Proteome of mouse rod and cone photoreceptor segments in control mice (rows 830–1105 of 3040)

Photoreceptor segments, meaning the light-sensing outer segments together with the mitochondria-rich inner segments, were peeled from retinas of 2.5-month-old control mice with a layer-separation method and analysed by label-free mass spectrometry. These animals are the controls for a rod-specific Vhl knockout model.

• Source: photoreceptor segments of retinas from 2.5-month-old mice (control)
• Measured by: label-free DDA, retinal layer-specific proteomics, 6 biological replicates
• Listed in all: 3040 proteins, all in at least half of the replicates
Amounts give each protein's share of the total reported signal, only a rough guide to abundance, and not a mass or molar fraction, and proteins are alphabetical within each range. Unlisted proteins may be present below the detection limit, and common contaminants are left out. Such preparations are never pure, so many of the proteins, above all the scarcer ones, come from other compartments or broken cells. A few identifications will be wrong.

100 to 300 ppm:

| gene name | protein name |
| --- | --- |
| Acaa1a | 3-ketoacyl-CoA thiolase A, peroxisomal |
| Ak1 | Adenylate kinase isoenzyme 1 |
| Btf3l4 | Transcription factor BTF3 homolog 4 |
| Bub3 | Mitotic checkpoint protein BUB3 |
| Dnm3 | Dynamin-3 |
| Fau | Ubiquitin-like FUBI-ribosomal protein eS30 fusion protein |
| Gfus | GDP-L-fucose synthase |
| Hcn1 | Potassium/sodium hyperpolarization-activated cyclic nucleotide-gated channel 1 |
| Kif3b | Kinesin-like protein KIF3B |
| Lrp1 | Prolow-density lipoprotein receptor-related protein 1 |
| Naxe | NAD(P)H-hydrate epimerase |
| Pak2 | Serine/threonine-protein kinase PAK 2 |
| Pank4 | 4'-phosphopantetheine phosphatase |
| Pdia6 | Protein disulfide-isomerase A6 |
| Pfas | Phosphoribosylformylglycinamidine synthase |
| Pitpnm3 | Membrane-associated phosphatidylinositol transfer protein 3 |
| Psmd6 | 26S proteasome non-ATPase regulatory subunit 6 |
| Qdpr | Dihydropteridine reductase |
| Srbd1 | S1 RNA-binding domain-containing protein 1 |
| Strn3 | Striatin-3 |
| Syne1 | Nesprin-1 |
| Tmem237 | Transmembrane protein 237 |
| Tub | Tubby protein |

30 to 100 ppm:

| gene name | description |
| --- | --- |
| Aak1 | AP2-associated protein kinase 1 |
| Abcb7 | Iron-sulfur clusters transporter ABCB7, mitochondrial |
| Abhd10 | Palmitoyl-protein thioesterase ABHD10, mitochondrial |
| Abhd14b | Putative protein-lysine deacylase ABHD14B |
| Acaa2 | 3-ketoacyl-CoA thiolase, mitochondrial |
| Acaca | Acetyl-CoA carboxylase 1 |
| Acot7 | Cytosolic acyl coenzyme A thioester hydrolase |
| Acox1 | Peroxisomal acyl-coenzyme A oxidase 1 |
| Acp6 | Lysophosphatidic acid phosphatase type 6 |
| Actr1b | Beta-centractin |
| Actr3 | Actin-related protein 3 |
| Acyp1 | Acylphosphatase-1 |
| Adk | Adenosine kinase |
| Adprh | ADP-ribosylhydrolase ARH1 |
| Adprs | ADP-ribosylhydrolase ARH3 |
| Adsl | Adenylosuccinate lyase |
| Ahsa1 | Activator of 90 kDa heat shock protein ATPase homolog 1 |
| Ak4 | Adenylate kinase 4, mitochondrial |
| Akr1b1 | Aldo-keto reductase family 1 member B1 |
| Alad | Delta-aminolevulinic acid dehydratase |
| Aldh1a1 | Aldehyde dehydrogenase 1A1 |
| Aldh9a1 | 4-trimethylaminobutyraldehyde dehydrogenase |
| Alyref | THO complex subunit 4 |
| Amacr | Alpha-methylacyl-CoA racemase |
| Amph | Amphiphysin |
| Arl1 | ADP-ribosylation factor-like protein 1 |
| Arpc4 | Actin-related protein 2/3 complex subunit 4 |
| Arr3 | Arrestin-C |
| Atad1 | Outer mitochondrial transmembrane helix translocase |
| Atad3a | ATPase family AAA domain-containing protein 3A |
| Atp1b3 | Sodium/potassium-transporting ATPase subunit beta-3 |
| Atp2b1 | Plasma membrane calcium-transporting ATPase 1 |
| Atp6v1c1 | V-type proton ATPase subunit C 1 |
| Basp1 | Brain acid soluble protein 1 |
| C2cd2l | Phospholipid transfer protein C2CD2L |
| Capza1 | F-actin-capping protein subunit alpha-1 |
| Capza2 | F-actin-capping protein subunit alpha-2 |
| Cars1 | Cysteine--tRNA ligase, cytoplasmic |
| Ccdc47 | PAT complex subunit CCDC47 |
| Cdc42 | Cell division control protein 42 homolog |
| Cdhr1 | Cadherin-related family member 1 |
| Cep135 | Centrosomal protein of 135 kDa |
| Cep290 | Centrosomal protein of 290 kDa |
| Cetn2 | Centrin-2 |
| Clic4 | Chloride intracellular channel protein 4 |
| Clic6 | Chloride intracellular channel protein 6 |
| Clta | Clathrin light chain A |
| Clu | Clusterin |
| Copg2 | Coatomer subunit gamma-2 |
| Cops3 | COP9 signalosome complex subunit 3 |
| Cops4 | COP9 signalosome complex subunit 4 |
| Cops5 | COP9 signalosome complex subunit 5 |
| Cops6 | COP9 signalosome complex subunit 6 |
| Cox7a2l | Cytochrome c oxidase subunit 7A2-like, mitochondrial |
| Cox7b | Cytochrome c oxidase subunit 7B, mitochondrial |
| Cpsf6 | Cleavage and polyadenylation specificity factor subunit 6 |
| Crb2 | Protein crumbs homolog 2 |
| Csde1 | Cold shock domain-containing protein E1 |
| Cspg5 | Chondroitin sulfate proteoglycan 5 |
| Ctnna1 | Catenin alpha-1 |
| Cyb5b | Cytochrome b5 type B |
| Cyb5r3 | NADH-cytochrome b5 reductase 3 |
| Dap3 | Small ribosomal subunit protein mS29 |
| Dctn4 | Dynactin subunit 4 |
| Ddx39b | Spliceosome RNA helicase Ddx39b |
| Dek | Protein DEK |
| Dlg4 | Disks large homolog 4 |
| Dnajb6 | DnaJ homolog subfamily B member 6 |
| Dnajc10 | DnaJ homolog subfamily C member 10 |
| Dpm1 | Dolichol-phosphate mannosyltransferase subunit 1 |
| Dync2h1 | Cytoplasmic dynein 2 heavy chain 1 |
| Edc4 | Enhancer of mRNA-decapping protein 4 |
| Eif2b5 | Translation initiation factor eIF2B subunit epsilon |
| Eif3f | Eukaryotic translation initiation factor 3 subunit F |
| Eif3g | Eukaryotic translation initiation factor 3 subunit G |
| Eif3h | Eukaryotic translation initiation factor 3 subunit H |
| Eif3j2 | Eukaryotic translation initiation factor 3 subunit J-B |
| Eif3l | Eukaryotic translation initiation factor 3 subunit L |
| Eif4e | Eukaryotic translation initiation factor 4E |
| Eif4h | Eukaryotic translation initiation factor 4H |
| Elob | Elongin-B |
| Elp1 | Elongator complex protein 1 |
| Emc8 | ER membrane protein complex subunit 8 |
| Eml1 | Echinoderm microtubule-associated protein-like 1 |
| Eno3 | Beta-enolase |
| Enoph1 | Enolase-phosphatase E1 |
| Ephx2 | Bifunctional epoxide hydrolase 2 |
| Esrrb | Steroid hormone receptor ERR2 |
| Etfdh | Electron transfer flavoprotein-ubiquinone oxidoreductase, mitochondrial |
| Fahd2a | Oxaloacetate tautomerase Fahd2a, mitochondrial |
| FAM120A | Constitutive coactivator of PPAR-gamma-like protein 1 |
| Fam162a | Protein FAM162A |
| Foxk1 | Forkhead box protein K1 |
| Fundc2 | FUN14 domain-containing protein 2 |
| Gbe1 | 1,4-alpha-glucan-branching enzyme |
| Glmn | Glomulin |
| Gmps | GMP synthase [glutamine-hydrolyzing] |
| Gnas | Guanine nucleotide-binding protein G(s) subunit alpha isoforms XLas |
| Golga5 | Golgin subfamily A member 5 |
| Gpm6b | Neuronal membrane glycoprotein M6-b |
| Gstm1 | Glutathione S-transferase Mu 1 |
| Guca1b | Guanylyl cyclase-activating protein 2 |
| H2bu2 | H2B.U histone 2 |
| Hdhd2 | Haloacid dehalogenase-like hydrolase domain-containing protein 2 |
| Hnrnph1 | Heterogeneous nuclear ribonucleoprotein H |
| Hnrnpul1 | Heterogeneous nuclear ribonucleoprotein U-like protein 1 |
| Hsd17b10 | 3-hydroxyacyl-CoA dehydrogenase type-2 |
| Hsd17b4 | Peroxisomal multifunctional enzyme type 2 |
| Huwe1 | E3 ubiquitin-protein ligase HUWE1 |
| Idh2 | Isocitrate dehydrogenase [NADP], mitochondrial |
| Ilf2 | Interleukin enhancer-binding factor 2 |
| Ilf3 | Interleukin enhancer-binding factor 3 |
| Ipo7 | Importin-7 |
| Isca2 | Iron-sulfur cluster assembly 2 homolog, mitochondrial |
| Itpa | Inosine triphosphate pyrophosphatase |
| Kcnj14 | ATP-sensitive inward rectifier potassium channel 14 |
| Kcnv2 | Potassium voltage-gated channel subfamily V member 2 |
| Kdm1a | Lysine-specific histone demethylase 1A |
| Lactb | Serine beta-lactamase-like protein LACTB, mitochondrial |
| Lars1 | Leucine--tRNA ligase, cytoplasmic |
| Lrrc47 | Leucine-rich repeat-containing protein 47 |
| Lrrc57 | Leucine-rich repeat-containing protein 57 |
| Madd | MAP kinase-activating death domain protein |
| Mapk1 | Mitogen-activated protein kinase 1 |
| Mapk3 | Mitogen-activated protein kinase 3 |
| Mapre2 | Microtubule-associated protein RP/EB family member 2 |
| Mat2a | S-adenosylmethionine synthase isoform type-2 |
| Mcu | Calcium uniporter protein, mitochondrial |
| Meak7 | MTOR-associated protein MEAK7 |
| Mecr | Enoyl-[acyl-carrier-protein] reductase, mitochondrial |
| Metap2 | Methionine aminopeptidase 2 |
| Micos13 | MICOS complex subunit MIC13 |
| Mlf2 | Myeloid leukemia factor 2 |
| Mthfd1 | C-1-tetrahydrofolate synthase, cytoplasmic |
| Mtor | Serine/threonine-protein kinase mTOR |
| Mtx2 | Metaxin-2 |
| Myh9 | Myosin-9 |
| Myl6 | Myosin light polypeptide 6 |
| Nap1l4 | Nucleosome assembly protein 1-like 4 |
| Napa | Alpha-soluble NSF attachment protein |
| Nceh1 | Neutral cholesterol ester hydrolase 1 |
| Ndrg2 | Protein NDRG2 |
| Ndufb5 | NADH dehydrogenase [ubiquinone] 1 beta subcomplex subunit 5, mitochondrial |
| Ndufs5 | NADH dehydrogenase [ubiquinone] iron-sulfur protein 5 |
| Nif3l1 | NIF3-like protein 1 |
| Nme2 | Nucleoside diphosphate kinase B |
| Nono | Non-POU domain-containing octamer-binding protein |
| Nphp4 | Nephrocystin-4 |
| Npl | N-acetylneuraminate lyase |
| Nt5c2 | Cytosolic purine 5'-nucleotidase |
| Ntm | Neurotrimin |
| Nucb1 | Nucleobindin-1 |
| Numa1 | Nuclear mitotic apparatus protein 1 |
| Nup160 | Nuclear pore complex protein Nup160 |
| Nup210 | Nuclear pore membrane glycoprotein 210 |
| Nup37 | Nucleoporin Nup37 |
| Ola1 | Obg-like ATPase 1 |
| Otub1 | Ubiquitin thioesterase OTUB1 |
| Pafah1b1 | Platelet-activating factor acetylhydrolase IB subunit beta |
| Pcbp3 | Poly(rC)-binding protein 3 |
| Pcca | Propionyl-CoA carboxylase alpha chain, mitochondrial |
| Pcna | Proliferating cell nuclear antigen |
| Pdcl | Phosducin-like protein |
| Pgp | Glycerol-3-phosphate phosphatase |
| Plrg1 | Pleiotropic regulator 1 |
| Pnn | Pinin |
| Pnp | Purine nucleoside phosphorylase |
| Podxl | Podocalyxin |
| Polr2a | DNA-directed RNA polymerase II subunit RPB1 |
| Ppef2 | Serine/threonine-protein phosphatase with EF-hands 2 |
| Ppme1 | Protein phosphatase methylesterase 1 |
| Ppp3ca | Protein phosphatase 3 catalytic subunit alpha |
| Prmt1 | Protein arginine N-methyltransferase 1 |
| Psat1 | Phosphoserine aminotransferase |
| Psmc6 | 26S proteasome regulatory subunit 10B |
| Psmd12 | 26S proteasome non-ATPase regulatory subunit 12 |
| Psmd14 | 26S proteasome non-ATPase regulatory subunit 14 |
| Psmd4 | 26S proteasome non-ATPase regulatory subunit 4 |
| Psmd5 | 26S proteasome non-ATPase regulatory subunit 5 |
| Psmd7 | 26S proteasome non-ATPase regulatory subunit 7 |
| Psmd8 | 26S proteasome non-ATPase regulatory subunit 8 |
| Pycr2 | Pyrroline-5-carboxylate reductase 2 |
| Pygb | Glycogen phosphorylase, brain form |
| Rab14 | Ras-related protein Rab-14 |
| Rab35 | Ras-related protein Rab-35 |
| Rala | Ras-related protein Ral-A |
| Ranbp1 | Ran-specific GTPase-activating protein |
| Ranbp3 | Ran-binding protein 3 |
| Rangap1 | Ran GTPase-activating protein 1 |
| Rars2 | Probable arginine--tRNA ligase, mitochondrial |
| Rbbp9 | Serine hydrolase RBBP9 |
| Rpl13a | Large ribosomal subunit protein uL13 |
| Rpl29 | Large ribosomal subunit protein eL29 |
| Rpl35 | Large ribosomal subunit protein uL29 |
| Rpl36a | Large ribosomal subunit protein eL42 |
| Rpl37a | Large ribosomal subunit protein eL43 |
| Rplp1 | Large ribosomal subunit protein P1 |
| Rps21 | Small ribosomal subunit protein eS21 |
| Rps24 | Small ribosomal subunit protein eS24 |
| RtcA | RNA 3'-terminal phosphate cyclase |
| Rtn3 | Reticulon-3 |
| Sae1 | SUMO-activating enzyme subunit 1 |
| Sar1b | Small COPII coat GTPase SAR1B |
| Sart3 | Spliceosome associated factor 3, U4/U6 recycling protein |
| Sccpdh | Saccharopine dehydrogenase-like oxidoreductase |
| Scrn2 | Secernin-2 |
| Scrn3 | Secernin-3 |
| Sdr39u1 | Epimerase family protein SDR39U1 |
| Sel1l | Protein sel-1 homolog 1 |
| Septin4 | Septin-4 |
| Set | Protein SET |
| Sf3b1 | Splicing factor 3B subunit 1 |
| Skp1 | S-phase kinase-associated protein 1 |
| Slc12a5 | Solute carrier family 12 member 5 |
| Slc25a25 | Mitochondrial adenyl nucleotide antiporter SLC25A25 |
| Slc30a9 | Proton-coupled zinc antiporter SLC30A9, mitochondrial |
| Slc6a11 | Sodium- and chloride-dependent GABA transporter 3 |
| Smarcc2 | SWI/SNF complex subunit SMARCC2 |
| Spats2 | Spermatogenesis-associated serine-rich protein 2 |
| Srsf2 | Serine/arginine-rich splicing factor 2 |
| Srsf3 | Serine/arginine-rich splicing factor 3 |
| Srsf7 | Serine/arginine-rich splicing factor 7 |
| Sugt1 | Protein SGT1 homolog |
| Sumo1 | Small ubiquitin-related modifier 1 |
| Supt16h | FACT complex subunit SPT16 |
| Syp | Synaptophysin |
| Tbpl1 | TATA box-binding protein-like 1 |
| Tcerg1 | Transcription elongation regulator 1 |
| Tjp2 | Tight junction protein 2 |
| Tmx1 | Thioredoxin-related transmembrane protein 1 |
| Tmx2 | Thioredoxin-related transmembrane protein 2 |
| Tom1 | Target of Myb1 membrane trafficking protein |
| Tomm40 | Mitochondrial import receptor subunit TOM40 homolog |
| Trap1 | Heat shock protein 75 kDa, mitochondrial |
| Trappc11 | Trafficking protein particle complex subunit 11 |
| Trim2 | Tripartite motif-containing protein 2 |
| Trim28 | Transcription intermediary factor 1-beta |
| Trnt1 | CCA tRNA nucleotidyltransferase 1, mitochondrial |
| Tsfm | Elongation factor Ts, mitochondrial |
| Tsn | Translin |
| Tsnax | Translin-associated protein X |
| Twf1 | Twinfilin-1 |
| Txndc5 | Thioredoxin domain-containing protein 5 |
| Txnl1 | Thioredoxin-like protein 1 |
| Ube2m | NEDD8-conjugating enzyme Ubc12 |
| Ube2v1 | Ubiquitin-conjugating enzyme E2 variant 1 |
| Ubxn7 | UBX domain-containing protein 7 |
| Ugp2 | UTP--glucose-1-phosphate uridylyltransferase |
| Usp10 | Ubiquitin carboxyl-terminal hydrolase 10 |
| Usp14 | Ubiquitin carboxyl-terminal hydrolase 14 |
| Usp7 | Ubiquitin carboxyl-terminal hydrolase 7 |
| Usp9x | Ubiquitin carboxyl-terminal hydrolase 9X |
| Ywhag | 14-3-3 protein gamma |